**SAUSA300_1871, Uncharacterized protein in Staphylococcus aureus [A0A0H2XGL9]**

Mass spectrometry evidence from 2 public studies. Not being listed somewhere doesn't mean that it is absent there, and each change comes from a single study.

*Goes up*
- 6 µM L15 (5 h) vs DMSO, in Staphylococcus aureus USA300 Lac (JE2) cells: 2.4× (n=4)
- growth on bovine serum vs growth on BHI, in Staphylococcus aureus JE2 (MRSA) cultures grown on agar: quantified only in Serum (n=5)

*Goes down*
- growth in milk vs growth on bovine serum, in Staphylococcus aureus JE2 (MRSA) cultures grown on agar: quantified only in Serum (n=5)